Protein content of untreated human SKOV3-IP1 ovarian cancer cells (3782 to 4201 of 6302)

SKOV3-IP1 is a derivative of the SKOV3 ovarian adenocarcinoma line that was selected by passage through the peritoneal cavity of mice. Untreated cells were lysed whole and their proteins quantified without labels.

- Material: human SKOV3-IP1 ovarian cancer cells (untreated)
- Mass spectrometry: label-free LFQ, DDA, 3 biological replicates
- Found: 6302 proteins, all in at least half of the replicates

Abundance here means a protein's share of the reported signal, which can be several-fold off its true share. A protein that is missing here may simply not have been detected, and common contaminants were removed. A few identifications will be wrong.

gene	protein_id	share (ppm)	found_in
NOPCHAP1	Q8N5I9	14	3/3
MIDEAS	Q6PJG2	14	3/3
MEA1	Q16626	14	3/3
ZNHIT2	Q9UHR6	14	3/3
LONP2	Q86WA8	14	3/3
SYNRG	Q9UMZ2	14	3/3
MVB12A	Q96EY5	14	3/3
CWF19L1	Q69YN2	14	3/3
GPATCH8	Q9UKJ3	14	3/3
VRK2	Q86Y07	14	3/3
SEPTIN3	Q9UH03	14	3/3
FAM169A	Q9Y6X4	14	3/3
GABARAPL2	P60520	14	3/3
GRB7	Q14451	14	3/3
WDR70	Q9NW82	13	3/3
GINS1	Q14691	13	3/3
MED27	Q6P2C8	13	3/3
ITPRID2	P28290	13	3/3
PLCG2	P16885	13	3/3
WDR45B	Q5MNZ6	13	3/3
THOC3	Q96J01	13	3/3
MRPL21	Q7Z2W9	13	3/3
SMAD5	Q99717	13	3/3
RCL1	Q9Y2P8	13	3/3
DPM3	Q9P2X0	13	3/3
TTC12	Q9H892	13	3/3
ZWINT	O95229	13	3/3
ITPK1	Q13572	13	3/3
CELSR2	Q9HCU4	13	3/3
ACTR5	Q9H9F9	13	3/3
TNNI3K/FPGT	Q59H18	13	3/3
STING1	Q86WV6	13	3/3
HEATR6	Q6AI08	13	3/3
LGALSL	Q3ZCW2	13	3/3
SHKBP1	Q8TBC3	13	3/3
MTG1	Q9BT17	13	3/3
CCDC9B	Q6ZUT6	13	3/3
DOCK1	Q14185	13	3/3
LPCAT3	Q6P1A2	13	3/3
INPP5F	Q9Y2H2	13	3/3
LAMTOR3	Q9UHA4	13	3/3
CNOT10	Q9H9A5	13	3/3
CNNM3	Q8NE01	13	3/3
EFR3A	Q14156	13	3/3
MPP1	Q00013	13	3/3
FUT8	Q9BYC5	13	3/3
MRPL51	Q4U2R6	13	3/3
BCAR1	P56945	13	3/3
THOC5	Q13769	13	3/3
PSMB9	P28065	13	3/3
CD81	P60033	13	3/3
TRIM65	Q6PJ69	13	3/3
AKAP17A	Q02040	13	3/3
UBQLN4	Q9NRR5	13	3/3
WASHC3	Q9Y3C0	13	3/3
ZNF280C	Q8ND82	13	3/3
EXOSC9	Q06265	13	3/3
DCTN6	O00399	13	3/3
DNASE2	O00115	13	3/3
MTA3	Q9BTC8	13	3/3
TMEM30A	Q9NV96	13	3/3
MRPS26	Q9BYN8	13	3/3
PPIG	Q13427	13	3/3
CEMIP2	Q9UHN6	13	3/3
CEP85	Q6P2H3	13	3/3
RPTOR	Q8N122	13	3/3
GTPBP10	A4D1E9	13	3/3
ABCB10	Q9NRK6	13	3/3
SLC7A1	P30825	13	3/3
MAP2K4	P45985	13	3/3
MRPS15	P82914	13	3/3
TRIM47	Q96LD4	13	3/3
ZNF687	Q8N1G0	13	3/3
TCEAL3/TCEAL5/TCEAL6	Q969E4	13	3/3
PCF11	O94913	13	3/3
SNUPN	O95149	13	3/3
TMEM223	A0PJW6	13	3/3
AP3M2	P53677	13	3/3
NIT1	Q86X76	13	3/3
CDR2L	Q86X02	13	3/3
JAK1	P23458	13	3/3
TMEM70	Q9BUB7	13	3/3
OTULIN	Q96BN8	13	3/3
UXS1	Q8NBZ7	13	3/3
MAPKAPK3	Q16644	13	3/3
TSC2	P49815	13	3/3
UBE2L6	O14933	13	3/3
FOSL2	P15408	13	3/3
POMK	Q9H5K3	13	3/3
CYFIP2	Q96F07	13	3/3
UBE4A	Q14139	13	3/3
ARMH3	Q5T2E6	13	3/3
ERLEC1	Q96DZ1	13	3/3
RESF1	Q9HCM1	13	3/3
ZMAT2	Q96NC0	13	3/3
TAMM41	Q96BW9	13	3/3
TAF10	Q12962	13	3/3
NUMBL	Q9Y6R0	13	3/3
GABARAP	O95166	13	3/3
WDR87	Q6ZQQ6	13	3/3
MRPS34	P82930	13	3/3
GGPS1	O95749	13	3/3
VRK3	Q8IV63	13	3/3
RCN3	Q96D15	13	3/3
POMGNT2	Q8NAT1	13	3/3
KNSTRN	Q9Y448	13	3/3
SREK1	Q8WXA9	13	3/3
SP100	P23497	12	3/3
KDM1B	Q8NB78	12	3/3
MACO1	Q8N5G2	12	3/3
STXBP1	P61764	12	3/3
GGA2	Q9UJY4	12	3/3
MBNL2	Q5VZF2	12	3/3
ZNFX1	Q9P2E3	12	3/3
RFX1	P22670	12	3/3
KEAP1	Q14145	12	3/3
MGAT2	Q10469	12	3/3
GRAMD2B	Q96HH9	12	3/3
RRP8	O43159	12	3/3
CWC22	Q9HCG8	12	3/3
KHDRBS3	O75525	12	3/3
ACAD11	Q709F0	12	3/3
DDX19B	Q9UMR2	12	3/3
FAM120C	Q9NX05	12	3/3
FBLL1	A6NHQ2	12	3/3
CFAP298	P57076	12	3/3
AAGAB	Q6PD74	12	3/3
CHMP6	Q96FZ7	12	3/3
CTNNAL1	Q9UBT7	12	3/3
TUT7	Q5VYS8	12	3/3
SGPP1	Q9BX95	12	3/3
SDE2	Q6IQ49	12	3/3
WWTR1	Q9GZV5	12	3/3
ARAP3	Q8WWN8	12	3/3
SMC5	Q8IY18	12	3/3
MPDZ	O75970	12	3/3
CCDC9	Q9Y3X0	12	3/3
TBC1D13	Q9NVG8	12	3/3
HIGD2A	Q9BW72	12	3/3
JMJD6	Q6NYC1	12	3/3
POLR3B	Q9NW08	12	3/3
JMY	Q8N9B5	12	3/3
CERS6	Q6ZMG9	12	3/3
HAUS6	Q7Z4H7	12	3/3
PTPMT1	Q8WUK0	12	3/3
NACC1	Q96RE7	12	3/3
ORC2	Q13416	12	3/3
NFAT5	O94916	12	3/3
METTL13	Q8N6R0	12	3/3
MKLN1	Q9UL63	12	3/3
GNAI1	P63096	12	3/3
UBE2E2/UBE2E3	Q96LR5	12	3/3
MFSD10	Q14728	12	3/3
DDA1	Q9BW61	12	3/3
GPAA1	O43292	12	3/3
LCMT2	O60294	12	3/3
CBX8	Q9HC52	12	3/3
UQCC2	Q9BRT2	12	3/3
ATXN3	P54252	12	3/3
TAB2	Q9NYJ8	12	3/3
DOHH	Q9BU89	12	3/3
AGPAT2	O15120	12	3/3
PRCC	Q92733	12	3/3
TMEM245	Q9H330	12	3/3
DOCK9	Q9BZ29	12	3/3
RASAL2	Q9UJF2	12	3/3
SERPINE1	P05121	12	3/3
ISCA1	Q9BUE6	12	3/3
CIAO2B	Q9Y3D0	12	3/3
COPRS	Q9NQ92	12	3/3
INTS12	Q96CB8	12	3/3
SPOUT1	Q5T280	12	3/3
TTC9C	Q8N5M4	12	3/3
YIPF3	Q9GZM5	12	3/3
ORMDL3	Q8N138	12	3/3
TGFB1I1	O43294	12	3/3
SHC1	P29353	12	3/3
PLEKHA1	Q9HB21	12	3/3
ALAD	P13716	12	3/3
PARP9	Q8IXQ6	12	3/3
UIMC1	Q96RL1	12	3/3
ALG5	Q9Y673	12	3/3
KIN	O60870	12	3/3
CDIPT	O14735	12	3/3
TPRKB	Q9Y3C4	12	3/3
UBE2Q1	Q7Z7E8	12	3/3
RBM33	Q96EV2	12	3/3
REXO4	Q9GZR2	12	3/3
ASF1B	Q9NVP2	12	3/3
FBXL18	Q96ME1	12	3/3
ALDH2	P05091	12	3/3
VTI1A	Q96AJ9	12	3/3
PFKFB2	O60825	12	3/3
THOC7	Q6I9Y2	12	3/3
CDYL	Q9Y232	12	3/3
TSC22D2	O75157	12	3/3
TCEAL4	Q96EI5	12	3/3
CCDC59	Q9P031	12	3/3
TBC1D17	Q9HA65	12	3/3
MYEF2	Q9P2K5	12	3/3
PPP1R37	O75864	12	3/3
HMGN4	O00479	12	3/3
LAMTOR4	Q0VGL1	12	3/3
USP40	Q9NVE5	12	3/3
CDC26	Q8NHZ8	12	3/3
MAN1B1	Q9UKM7	12	3/3
TNFAIP8	O95379	12	3/3
KCMF1	Q9P0J7	12	3/3
COG3	Q96JB2	12	3/3
CHRAC1	Q9NRG0	12	3/3
STARD3	Q14849	11	3/3
INTS11	Q5TA45	11	3/3
RRAGC/RRAGD	Q9HB90	11	3/3
CIAO1	O76071	11	3/3
CYP20A1	Q6UW02	11	3/3
INPP1	P49441	11	3/3
NOP9	Q86U38	11	3/3
CYRIA	Q9H0Q0	11	3/3
GPRC5A	Q8NFJ5	11	3/3
ACSF3	Q4G176	11	3/3
COX20	Q5RI15	11	3/3
PLXNA2	O75051	11	3/3
SMARCB1	Q12824	11	3/3
RNGTT	O60942	11	3/3
WDR13	Q9H1Z4	11	3/3
GLMN	Q92990	11	3/3
CEP43	O95684	11	3/3
B3GLCT	Q6Y288	11	3/3
POLR3F	Q9H1D9	11	3/3
RECQL5	O94762	11	3/3
EXD2	Q9NVH0	11	3/3
GTF2B	Q00403	11	3/3
INIP	Q9NRY2	11	3/3
NUDT15	Q9NV35	11	3/3
ARHGAP8	P85298	11	3/3
LNPK	Q9C0E8	11	3/3
DDX60L	Q5H9U9	11	3/3
TRAM1	Q15629	11	3/3
UEVLD	Q8IX04	11	3/3
AP2S1	P53680	11	3/3
RRN3	Q9NYV6	11	3/3
ARFRP1	Q13795	11	3/3
ECT2	Q9H8V3	11	3/3
DDX31	Q9H8H2	11	3/3
TMEM126A	Q9H061	11	3/3
ORC5	O43913	11	3/3
JUND	P17535	11	3/3
HSDL1	Q3SXM5	11	3/3
ROMO1	P60602	11	3/3
PEX3	P56589	11	3/3
DDX51	Q8N8A6	11	3/3
GSTCD	Q8NEC7	11	3/3
SNX7	Q9UNH6	11	3/3
ALG1	Q9BT22	11	3/3
RSF1	Q96T23	11	3/3
SCAMP4	Q969E2	11	3/3
SERPINE2	P07093	11	3/3
CCDC85C	A6NKD9	11	3/3
MME	P08473	11	3/3
DUS2	Q9NX74	11	3/3
VPS26B	Q4G0F5	11	3/3
CCDC12	Q8WUD4	11	3/3
MRPS18B	Q9Y676	11	3/3
GRK2	P25098	11	3/3
KDM2B	Q8NHM5	11	3/3
OS9	Q13438	11	3/3
XPNPEP3	Q9NQH7	11	3/3
GCDH	Q92947	11	3/3
CUL7	Q14999	11	3/3
TMEM209	Q96SK2	11	3/3
EED	O75530	11	3/3
PLEK2	Q9NYT0	11	3/3
ZMYM4	Q5VZL5	11	3/3
MORF4L1	Q9UBU8	11	3/3
MAPT	P10636	11	3/3
TBC1D10B	Q4KMP7	11	3/3
VPS11	Q9H270	11	3/3
ACYP1	P07311	11	3/3
AJUBA	Q96IF1	11	3/3
UNG	P13051	11	3/3
ZFP91	Q96JP5	11	3/3
INTS5	Q6P9B9	11	3/3
TMEM87A	Q8NBN3	11	3/3
CRYBG3	Q68DQ2	11	3/3
RNF181	Q9P0P0	11	3/3
ZFPL1	O95159	11	3/3
C2orf49	Q9BVC5	11	3/3
CNBP	P62633	11	3/3
GPHN	Q9NQX3	11	3/3
EOGT	Q5NDL2	11	3/3
ANAPC5	Q9UJX4	11	3/3
TRIM27	P14373	11	3/3
MAP2K3	P46734	11	3/3
DMD	P11532	11	3/3
TOP3A	Q13472	11	2/3
RABGGTB	P53611	11	3/3
ANKS1A	Q92625	11	3/3
SHPK	Q9UHJ6	11	3/3
STK32C	Q86UX6	11	3/3
BRAP	Q7Z569	11	3/3
MEN1	O00255	11	3/3
UPP1	Q16831	11	3/3
STX10	O60499	11	3/3
XIAP	P98170	11	3/3
RBKS	Q9H477	11	3/3
DMAP1	Q9NPF5	11	3/3
ERCC3	P19447	11	3/3
BCL2L1	Q07817	11	3/3
WBP4	O75554	11	3/3
GUF1	Q8N442	11	3/3
FBXO30	Q8TB52	11	3/3
SGSH	P51688	11	3/3
CLIP2	Q9UDT6	11	3/3
RIN1	Q13671	11	3/3
SLC38A1	Q9H2H9	11	3/3
TIMMDC1	Q9NPL8	11	3/3
TCF20	Q9UGU0	11	3/3
TMX4	Q9H1E5	11	3/3
TRAPPC11	Q7Z392	11	3/3
NCAPH2	Q6IBW4	11	3/3
PIP4K2A	P48426	11	3/3
TMEM97	Q5BJF2	11	3/3
PDCD2L	Q9BRP1	11	3/3
HERC2	O95714	11	3/3
VPS33B	Q9H267	11	3/3
CBL	P22681	11	3/3
RMND1	Q9NWS8	11	3/3
C15orf40	Q8WUR7	11	3/3
RARS2	Q5T160	11	3/3
ABT1	Q9ULW3	11	3/3
SLC30A6	Q6NXT4	10	3/3
URB1	O60287	10	3/3
PALS2	Q9NZW5	10	3/3
HABP4	Q5JVS0	10	3/3
SNX15	Q9NRS6	10	3/3
FADS2	O95864	10	3/3
QSER1	Q2KHR3	10	3/3
USE1	Q9NZ43	10	3/3
TRABD	Q9H4I3	10	3/3
TRAPPC5	Q8IUR0	10	3/3
SUMF1	Q8NBK3	10	3/3
SLU7	O95391	10	3/3
ATP2B3	Q16720	10	3/3
ANKRD13A	Q8IZ07	10	3/3
DNTTIP1	Q9H147	10	3/3
TONSL	Q96HA7	10	3/3
TRAFD1	O14545	10	3/3
TOE1	Q96GM8	10	3/3
SLC35A1	P78382	10	3/3
MEPCE	Q7L2J0	10	3/3
SUN2	Q9UH99	10	3/3
TARS2	Q9BW92	10	3/3
EEF2K	O00418	10	3/3
HEATR5B	Q9P2D3	10	3/3
SKA1	Q96BD8	10	3/3
QSOX2	Q6ZRP7	10	3/3
GDE1	Q9NZC3	10	3/3
HPS3	Q969F9	10	3/3
NT5C	Q8TCD5	10	3/3
SENP6	Q9GZR1	10	3/3
C17orf75	Q9HAS0	10	3/3
DCUN1D5	Q9BTE7	10	3/3
COMMD3	Q9UBI1	10	3/3
URB2	Q14146	10	3/3
MTIF2	P46199	10	3/3
TEAD1	P28347	10	3/3
ECSIT	Q9BQ95	10	3/3
AGPAT5	Q9NUQ2	10	3/3
MET	P08581	10	3/3
IBA57	Q5T440	10	3/3
M6PR	P20645	10	3/3
POLR2D	O15514	10	3/3
PITPNM1	O00562	10	3/3
RABEP1	Q15276	10	3/3
TMEM256	Q8N2U0	10	3/3
MORC3	Q14149	10	3/3
RNF214	Q8ND24	10	3/3
BRF1	Q92994	10	3/3
ERI3	O43414	10	3/3
TRADD	Q15628	10	3/3
NUP42	O15504	10	3/3
FSD1	Q9BTV5	10	3/3
HMGA2	P52926	10	3/3
CDKAL1	Q5VV42	10	3/3
BCL9L	Q86UU0	10	3/3
ARIH1	Q9Y4X5	10	3/3
TCAF1	Q9Y4C2	10	3/3
CYB5R1	Q9UHQ9	10	3/3
ZNF346	Q9UL40	10	3/3
FHIP2A	Q5W0V3	9.9	3/3
CPVL	Q9H3G5	9.9	3/3
SIPA1	Q96FS4	9.9	3/3
POLR3C	Q9BUI4	9.9	3/3
NKTR	P30414	9.9	3/3
TSPAN14	Q8NG11	9.9	3/3
ZNF512B	Q96KM6	9.9	3/3
PREPL	Q4J6C6	9.9	3/3
AKAP8L	Q9ULX6	9.9	3/3
HELZ	P42694	9.9	3/3
GUSB	P08236	9.9	3/3
TOR1A	O14656	9.9	3/3
MRPL55	Q7Z7F7	9.9	3/3
TMED3	Q9Y3Q3	9.9	3/3
RFT1	Q96AA3	9.9	3/3
ERI1	Q8IV48	9.9	3/3
UBAC1	Q9BSL1	9.9	3/3
PRR14L	Q5THK1	9.8	3/3
EXOSC5	Q9NQT4	9.8	3/3
MGST3	O14880	9.8	3/3
CLU	P10909	9.8	3/3
PPP2R3A	Q06190	9.8	3/3
SCPEP1	Q9HB40	9.8	3/3
SMARCD2	Q92925	9.8	3/3
ABR	Q12979	9.8	3/3
TENT4B	Q8NDF8	9.8	3/3
ADAM17	P78536	9.8	3/3
SUDS3	Q9H7L9	9.8	3/3
PTPN21	Q16825	9.8	3/3
TEFM	Q96QE5	9.8	3/3
MTSS2	Q765P7	9.8	3/3